RNA binding protein, fox-1 homolog (C. elegans) 2 (RBFOX2) in Sus scrofa

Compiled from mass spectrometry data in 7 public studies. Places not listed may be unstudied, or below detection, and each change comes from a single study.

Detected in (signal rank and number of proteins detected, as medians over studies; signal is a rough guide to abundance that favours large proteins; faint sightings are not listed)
• granulosa cells [no. 1800 of 4300 (1 study)]
• artery [no. 1300 of 2100 (1 study)]
• longissimus dorsi muscle [no. 2100 of 5100 (1 study)]
• right atrium [no. 2400 of 5200 (1 study)]
• left atrium [no. 2600 of 5200 (1 study)]
• left ventricle [no. 2700 of 5000 (1 study)]
• right ventricle [no. 2800 of 5000 (1 study)]
• pancreatic ductal organoids [no. 4000 of 8300 (1 study)]
• pancreas [no. 4100 of 6900 (1 study)]
• endometrium [no. 3600 of 5100 (1 study)]